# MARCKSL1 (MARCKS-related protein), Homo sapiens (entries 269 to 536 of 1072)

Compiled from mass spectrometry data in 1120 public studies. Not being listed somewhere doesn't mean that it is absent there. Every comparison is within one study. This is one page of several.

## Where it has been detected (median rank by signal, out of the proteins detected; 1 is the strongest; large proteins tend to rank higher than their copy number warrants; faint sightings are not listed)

• T-ALL cells: no. 1200 of 4800 (2 studies)
• tumor interstitial fluid: no. 840 of 2200 (1 study)
• HT-1080 cells: no. 1300 of 5000 (5 studies, 1100 to 4100)
• dorsolateral prefrontal cortex: no. 960 of 2800 (1 study)
• 2102Ep cells: no. 1000 of 3200 (1 study)
• RH36 cells: no. 1200 of 4300 (1 study)
• HepG2 cells: no. 1400 of 6300 (18 studies, middle half 840 to 2000)
• intestinal organoid monolayers (Homo sapiens with microbial community): no. 1500 of 6300 (1 study)
• mature monocyte-derived dendritic cells: no. 1100 of 3800 (1 study)
• OPM-2 cells: no. 1700 of 8100 (1 study)
• differentiated neurons: no. 1000 of 3200 (1 study)
• CD4+ T cells: no. 1600 of 7700 (3 studies, 1500 to 3700)
• lung adenocarcinoma cells: no. 1600 of 7100 (2 studies, 1200 to 1900)
• cancer cell lines: no. 1600 of 6900 (2 studies, 730 to 2400)
• spleen: no. 1100 of 3200 (1 study)
• hTERT RPE-1 cells: no. 1600 of 7100 (3 studies, 340 to 2600)
• MCF-7 cells: no. 1300 of 4400 (30 studies, middle half 740 to 1700)
• NCI-H1975 cells: no. 1700 of 7900 (1 study)
• thyroid gland: no. 1200 of 4000 (3 studies, 610 to 2100)
• aortic valve: no. 1200 of 3800 (1 study)
• K029A cells: no. 1600 of 6600 (1 study)
• induced hepatocytes: no. 1500 of 5900 (1 study)
• CFPAC-1 cells: no. 890 of 2200 (2 studies, 840 to 950)
• frontal cortex: no. 1200 of 4100 (3 studies, 1200 to 1500)
• LX-2 cells: no. 1600 of 7300 (2 studies, 700 to 2600)
• MV4-11 cells: no. 1500 of 6300 (6 studies, 380 to 2000)
• Huh7 cells (Homo sapiens with Severe acute respiratory syndrome coronavirus 2): no. 1500 of 5900 (2 studies, 810 to 2200)
• glioblastoma tumor: no. 1100 of 3100 (1 study)
• T-REx-293 cells: no. 1700 of 7100 (2 studies, 100 to 3200)
• HFF-1 cells: no. 1700 of 7200 (2 studies, 550 to 2800)
• premotor cortex: no. 1200 of 3700 (1 study)
• granulosa cells: no. 1300 of 4600 (3 studies, 620 to 2000)
• MOLM-13 cells: no. 1700 of 7600 (2 studies, 220 to 3200)
• GSC456 glioblastoma stem cells: no. 1700 of 7000 (1 study)
• NCI-H929 cells: no. 1800 of 8500 (1 study)
• blood serum: no. 730 of 1300 (1 study)
• HCT116 cells: no. 1400 of 4900 (33 studies, middle half 1000 to 1700)
• MRC-5 cells: no. 1200 of 3600 (2 studies, 580 to 1800)
• MEL202 R625G-DEG cells: no. 1800 of 7900 (1 study)
• synovial fibroblasts: no. 940 of 2200 (1 study)
• uterine fluid: no. 1000 of 2400 (1 study)
• KBM-7 cells: no. 1800 of 7500 (1 study)
• AC16 cells: no. 1600 of 6500 (2 studies, 1400 to 1800)
• A673 cells: no. 1600 of 5900 (2 studies, 720 to 2400)
• astrocytes (Homo sapiens with Human immunodeficiency virus 1 with Severe acute respiratory syndrome coronavirus 2): no. 1500 of 5600 (1 study)
• skin tumor: no. 1700 of 6500 (1 study)
• U2OS cells: no. 1500 of 5400 (15 studies, middle half 910 to 1900)
• Capan-2 cells: no. 1200 of 3600 (2 studies, 1100 to 1300)
• MOLT-16 cells: no. 1200 of 3400 (1 study)
• BT-549 cells: no. 1600 of 5900 (4 studies, 310 to 3200)
• SET-2 cells: no. 1600 of 5900 (1 study)
• SK-N-SH cells (Homo sapiens with Severe acute respiratory syndrome coronavirus 2): no. 1400 of 4600 (1 study)
• Mono-Mac-6 cells: no. 1600 of 6000 (1 study)
• NCM460 cells: no. 770 of 1300 (1 study)
• hCMEC/D3 cells: no. 1600 of 5500 (2 studies, 960 to 2200)
• colon submucosa/wall: no. 1200 of 3000 (1 study)
• metastatic pancreatic ductal adenocarcinoma tumor: no. 1800 of 7000 (1 study)
• KGN cells: no. 1400 of 4600 (2 studies, 1400 to 1500)
• SK-OV-3 cells: no. 870 of 1700 (3 studies, 140 to 1900)
• RPE1 cells: no. 1300 of 3800 (2 studies, 920 to 1700)
• HMC3 cells: no. 1900 of 8100 (2 studies, 900 to 3000)
• astrocytes: no. 1400 of 4000 (3 studies, 680 to 2100)
• ovarian carcinoma: no. 1500 of 4400 (1 study)
• SU.86.86 cells: no. 2000 of 7900 (1 study)
• pancreatic neuroendocrine neoplasm: no. 1800 of 7000 (1 study)
• hematopoietic stem cells: no. 1300 of 3500 (1 study)
• distal colon: no. 880 of 1600 (1 study)
• mature monocyte-derived dendritic cells (Homo sapiens with human herpesvirus 1): no. 1400 of 3800 (1 study)
• MDA-MB-468 cells: no. 1700 of 5600 (5 studies, 800 to 3600)
• cortical plate: no. 1200 of 2600 (1 study)
• lymphoblastoid cells: no. 1400 of 3600 (2 studies)
• OCI-AML5 cells: no. 1700 of 5900 (1 study)
• UT-7 cells: no. 1700 of 5900 (1 study)
• head and neck squamous cell carcinoma tumor: no. 2200 of 9200 (1 study)
• intracellular in epithelial cells (Pseudomonas aeruginosa with Homo sapiens): no. 1500 of 4200 (1 study)
• glioma stem cells: no. 1900 of 7000 (3 studies, 280 to 3500)
• kidney tubular epithelial cells: no. 2200 of 9200 (1 study)
• HEK293A cells: no. 1500 of 4400 (1 study)
• prefrontal cortex: no. 2100 of 8500 (1 study)
• Calu-3 cells (Homo sapiens with Severe acute respiratory syndrome coronavirus 2): no. 2000 of 7400 (3 studies, 530 to 2900)
• midbrain organoids: no. 1500 of 4400 (2 studies, 120 to 3000)
• mesenchymal stem cells: no. 1700 of 5400 (2 studies, 1600 to 1800)
• liver metastasis: no. 2000 of 7000 (1 study)
• proximal tubular epithelial cells: no. 1900 of 6400 (1 study)
• LP-1 cells: no. 2100 of 8100 (1 study)
• UPMD2 cells: no. 1300 of 3200 (1 study)
• A549 cells (Homo sapiens with Severe acute respiratory syndrome coronavirus 2): no. 1800 of 6000 (2 studies, 1300 to 2400)
• lung: no. 1700 of 5300 (6 studies, 420 to 3800)
• LS180 cells: no. 2500 of 11000 (1 study)
• MKL-1 cells (Homo sapiens with Merkel cell polyomavirus): no. 1500 of 3900 (1 study)
• imBMEP-A cells: no. 1400 of 3500 (1 study)
• proximal colon: no. 930 of 1600 (1 study)
• SIG-M5 cells: no. 1800 of 5800 (1 study)
• bone marrow plasma cells: no. 1500 of 3900 (1 study)
• MDA-MB-231 cells: no. 1500 of 4100 (31 studies, middle half 1100 to 2000)
• KMS-34 cells: no. 1600 of 4700 (1 study)
• B cells: no. 1300 of 2900 (3 studies, 940 to 1800)
• Hs 578T cells: no. 1800 of 5800 (1 study)
• Hs 766T cells: no. 1100 of 2100 (1 study)
• intestine: no. 1200 of 2600 (1 study)
• DLD-1 cells: no. 1700 of 4600 (7 studies, 840 to 2400)
• intestinal epithelial cell monolayers: no. 1800 of 5500 (1 study)
• diffuse intrinsic pontine glioma cells: no. 1200 of 2600 (1 study)
• SW480 cells: no. 2000 of 6700 (6 studies, 900 to 2400)
• KM12 cells: no. 2000 of 6700 (1 study)
• JeKo-1 cells: no. 1800 of 5500 (1 study)
• NALM-6 cells: no. 2200 of 8100 (1 study)
• RKO cells: no. 1800 of 5200 (7 studies, 820 to 3200)
• bronchial epithelial cells: no. 1500 of 3700 (3 studies, 970 to 2700)
• parietal cortex: no. 1500 of 3700 (1 study)
• SK-BR-3 cells: no. 1700 of 4500 (2 studies, 1100 to 2200)
• EOL-1 cells: no. 1900 of 5900 (1 study)
• medulloblastoma tumor: no. 2300 of 8300 (1 study)
• HLE-B3 cells: no. 1700 of 4600 (1 study)
• Hep3B2.1-7 cells: no. 2000 of 6600 (1 study)
• coronary artery endothelial cells: no. 1700 of 4800 (2 studies, 730 to 2700)
• cerebral cortex: no. 1900 of 5500 (5 studies, 170 to 3700)
• myotubes: no. 1300 of 2500 (3 studies, 1200 to 1300)
• pancreatic tumor: no. 2300 of 8200 (2 studies, 1500 to 3100)
• oral squamous cell carcinoma tissue: no. 1000 of 1700 (1 study)
• A1847 cells: no. 1700 of 4400 (1 study)
• thymus: no. 1400 of 3100 (1 study)
• A549 cells (Homo sapiens with Influenza A virus): no. 2400 of 8600 (3 studies, 1700 to 3400)
• MRC-5 cells (Homo sapiens with Simian adenovirus Y25 with Severe acute respiratory syndrome coronavirus 2): no. 2000 of 5900 (1 study)
• trophoblast stem cells: no. 1900 of 5200 (2 studies, 1400 to 2300)
• ECRF24 cells: no. 1500 of 3300 (1 study)
• RMG-1 cells: no. 1300 of 2500 (1 study)
• monocytes: no. 1500 of 3400 (2 studies, 590 to 2400)
• neutrophils: no. 1500 of 3200 (3 studies, 640 to 1600)
• NCI-H23 cells: no. 1900 of 5400 (2 studies, 1400 to 2400)
• occipital cortex: no. 1600 of 3800 (1 study)
• motor cortex: no. 1400 of 3000 (1 study)
• skin fibroblasts: no. 1700 of 4100 (3 studies, 1000 to 2200)
• QBI-293 cells: no. 2200 of 7000 (1 study)
• ovarian tumor: no. 2200 of 7300 (3 studies, 1300 to 3600)
• THP-1 macrophages: no. 1800 of 4800 (4 studies, 1800 to 3700)
• MKN45 cells: no. 1300 of 2400 (1 study)
• U937 cells: no. 1900 of 5400 (6 studies, 880 to 2900)
• A549 cells: no. 2100 of 6200 (24 studies, middle half 1000 to 2500)
• GP2d cells: no. 2100 of 6200 (1 study)
• olfactory bulb: no. 1400 of 2700 (1 study)
• endometrium: no. 1700 of 4000 (1 study)
• differentiated neural progenitor cells: no. 2100 of 5900 (1 study)
• WaGa cells (Homo sapiens with Merkel cell polyomavirus): no. 1700 of 4200 (1 study)
• CD34+ hematopoietic stem/progenitor cells: no. 2200 of 7000 (1 study)
• A549 cells (Homo sapiens with Simian adenovirus Y25 with Severe acute respiratory syndrome coronavirus 2): no. 2200 of 6400 (1 study)
• ascending colon: no. 1300 of 2300 (1 study)
• Caco-2 cells (Homo sapiens with Severe acute respiratory syndrome coronavirus 2): no. 1900 of 5100 (4 studies, 1100 to 3200)
• MM6 cells: no. 2100 of 5900 (1 study)
• temporal lobe: no. 1700 of 3800 (1 study)
• SNU-C5 cells (Homo sapiens with Escherichia coli): no. 2600 of 9100 (1 study)
• SU-DIPGXIII cells: no. 1400 of 2600 (1 study)
• H1299 cells: no. 2300 of 7300 (3 studies, 1000 to 3000)
• colorectal tumor: no. 2000 of 5100 (4 studies, 1900 to 3200)
• oral squamous cell carcinoma: no. 1900 of 4600 (1 study)
• T cells: no. 1600 of 3200 (2 studies, 1000 to 2100)
• mitral valve: no. 1500 of 3000 (1 study)
• trophectoderm stem cells: no. 1500 of 3000 (1 study)
• SNU-C5 cells: no. 2500 of 8000 (1 study)
• JJN-3 cells: no. 2600 of 8400 (1 study)
• OMM2.5 cells: no. 1600 of 3400 (1 study)
• HEL cells: no. 2100 of 5500 (1 study)
• dermal microvascular endothelial cells: no. 2300 of 6700 (2 studies, 1700 to 2900)
• HPAC cells: no. 1400 of 2400 (3 studies, 1100 to 3000)
• PeTa cells: no. 1700 of 3700 (1 study)
• THP-1 cells (Homo sapiens with Mycobacterium marinum): no. 1600 of 3100 (1 study)
• urinary bladder: no. 1900 of 4600 (1 study)
• SaOS-2 cells: no. 2100 of 5400 (2 studies, 260 to 3900)
• germinal vesicle oocytes: no. 2200 of 6000 (1 study)
• SGBS preadipocytes: no. 1500 of 2600 (1 study)
• RPTEC/TERT1 cells: no. 1700 of 3300 (2 studies, 1300 to 2000)
• bronchial epithelial cells (Homo sapiens with Severe acute respiratory syndrome coronavirus 2): no. 2100 of 5400 (1 study)
• ovarian clear cell carcinoma cells: no. 2300 of 6100 (1 study)
• low-grade serous ovarian carcinoma cell lines: no. 2200 of 5500 (1 study)
• prostate: no. 1500 of 2500 (3 studies, 1000 to 3200)
• cultured breast cell line: no. 2500 of 6900 (1 study)
• trigeminal ganglion: no. 1400 of 2300 (1 study)
• Burkitt lymphoma tumor: no. 2100 of 4900 (1 study)
• HFE145 cells: no. 1500 of 2400 (1 study)
• hepatic stellate cells: no. 2400 of 6400 (1 study)
• bronchial epithelial cells (Homo sapiens with Severe acute respiratory syndrome-related coronavirus): no. 2200 of 5400 (1 study)
• exocrine pancreas parenchyma: no. 1500 of 2500 (1 study)
• H4 cells: no. 2200 of 5100 (1 study)
• adrenal gland: no. 2300 of 5600 (2 studies, 2200 to 2300)
• ABC-1 cells: no. 1800 of 3300 (1 study)
• iris: no. 1600 of 2800 (1 study)
• T2 cells: no. 2100 of 4700 (1 study)
• CD4+ CAR-T cells: no. 2200 of 5100 (1 study)
• AGS cells: no. 2200 of 5300 (3 studies, 990 to 2300)
• mobilized peripheral blood CD34+ cells: no. 2800 of 8300 (1 study)
• SK-MEL-28 cells: no. 2600 of 7000 (2 studies, 1300 to 3800)
• temporal cortex: no. 2300 of 5300 (1 study)
• liver: no. 2200 of 4900 (9 studies, middle half 1900 to 3000)
• ventricular zone: no. 1600 of 2600 (1 study)
• H1792 cells: no. 1700 of 2900 (1 study)
• pheochromocytoma cells: no. 1900 of 3600 (1 study)
• Caki-1 cells: no. 1800 of 3400 (1 study)
• MM.1S cells: no. 2400 of 5600 (6 studies, 1900 to 4300)
• T47D cells: no. 2400 of 5900 (3 studies, 1100 to 2600)
• monocyte-derived macrophages: no. 2300 of 5000 (4 studies, 720 to 2400)
• THP-1 cells: no. 2500 of 5900 (12 studies, middle half 1100 to 3400)
• olfactory mucosa: no. 1800 of 3300 (1 study)
• MCF10A cells: no. 2600 of 6800 (4 studies, 2000 to 3100)
• coronary artery smooth muscle cells: no. 1900 of 3600 (2 studies, 1800 to 2100)
• PL-21 cells: no. 2400 of 5700 (1 study)
• VL-17A cells: no. 2500 of 6100 (1 study)
• lung tumor: no. 2200 of 4700 (3 studies, 1600 to 2500)
• BT40 cells: no. 2200 of 4600 (1 study)
• LS1034 cells: no. 2900 of 7900 (1 study)
• dental pulp stem cells: no. 2100 of 4400 (1 study)
• AML cells: no. 2500 of 5800 (4 studies, 1700 to 4600)
• SUM159PT cells: no. 2500 of 6000 (4 studies, 1300 to 3500)
• Ramos cells: no. 2500 of 5500 (4 studies, 1800 to 3300)
• myoblasts: no. 1700 of 2700 (2 studies, 1300 to 2100)
• CD8+ CAR-T cells: no. 2600 of 6400 (1 study)
• CaOV3 cells: no. 2400 of 5000 (1 study)
• peripheral blood mononuclear cells: no. 2600 of 6300 (2 studies, 1900 to 3400)
• mammary epithelial and breast cancer cell lines: no. 2200 of 4300 (1 study)
• prostate cancer organoids: no. 2800 of 7100 (1 study)
• honeycomb cyst airway: no. 2000 of 3500 (1 study)
• pancreas: no. 2700 of 6300 (2 studies, 870 to 4400)
• bladder cancer cell lines: no. 2300 of 4900 (1 study)
• UPMM2 cells: no. 1800 of 3000 (1 study)
• pancreatic tumor epithelium: no. 1900 of 3200 (1 study)
• patient-derived tumoroids: no. 2800 of 6600 (1 study)
• NCI-H1650 cells: no. 2000 of 3300 (1 study)
• lymphoma cell lines: no. 3300 of 9100 (1 study)
• ES-2 cells: no. 2400 of 4800 (1 study)
• A549-ACE2 cells: no. 2600 of 5700 (3 studies, 2300 to 3300)
• bile duct: no. 2400 of 4600 (1 study)
• PNT1A cells: no. 2500 of 5300 (1 study)
• aortic smooth muscle cells: no. 2500 of 5300 (1 study)
• HaCaT cells: no. 3200 of 8400 (3 studies, 320 to 3600)
• OE19 cells: no. 2000 of 3200 (1 study)
• BT-474 cells: no. 2700 of 5800 (4 studies, 1400 to 3200)
• conventional CD4+ T cells: no. 1900 of 3000 (1 study)
• esophagus: no. 2700 of 5900 (2 studies, 1400 to 4000)
• HK-2 cells (Homo sapiens with Severe acute respiratory syndrome coronavirus 2): no. 2300 of 4300 (1 study)
• RD cells (Homo sapiens with Enterovirus A71): no. 1800 of 2600 (1 study)
• pancreatic stellate cells: no. 2300 of 4200 (1 study)
• placental villi (Homo sapiens with Zika virus): no. 2000 of 3200 (1 study)
• 2-cell embryo: no. 2800 of 6100 (1 study)
• CD3+ T cells: no. 2000 of 3100 (1 study)
• craniopharyngioma: no. 2600 of 5300 (1 study)
• pancreatic stroma: no. 2600 of 5300 (1 study)
• AsPC-1 cells: no. 2400 of 4600 (2 studies, 1000 to 3800)
• PLB-985 cells: no. 2800 of 5900 (1 study)
• JHOC-5 cells: no. 3000 of 6900 (2 studies, 2200 to 3900)
• U1 cells (Homo sapiens with Human immunodeficiency virus 1): no. 2900 of 6400 (1 study)
• A549-ACE2 cells (Homo sapiens with Severe acute respiratory syndrome-related coronavirus): no. 2800 of 5700 (1 study)
• iPSC-derived myoblasts: no. 2800 of 5700 (1 study)
• jejunal enteroids: no. 3000 of 6700 (1 study)
• retina: no. 2400 of 4100 (2 studies, 1300 to 3400)
• ARPE-19 cells: no. 3300 of 8300 (1 study)
• testis: no. 2800 of 5700 (1 study)
• podocytes: no. 2000 of 2900 (1 study)
• HCCLM3 cells: no. 2800 of 5800 (1 study)
• mesangial cells: no. 3100 of 6800 (1 study)
• HPNE cells: no. 2600 of 4900 (1 study)
• A431 cells: no. 3300 of 8000 (2 studies, 2100 to 4600)
• leukemic stem/progenitor cells: no. 3300 of 7800 (1 study)
• kidney: no. 2000 of 3000 (1 study)
• SW1990 cells: no. 3200 of 7000 (1 study)
• cancer-associated fibroblasts: no. 3000 of 6400 (1 study)
• peripheral blood leukocytes: no. 2400 of 4100 (1 study)
• IMR-32 cells: no. 2200 of 3200 (1 study)
• naive T cells: no. 2800 of 5400 (1 study)
• H4 neuroglioma cells: no. 2300 of 3500 (1 study)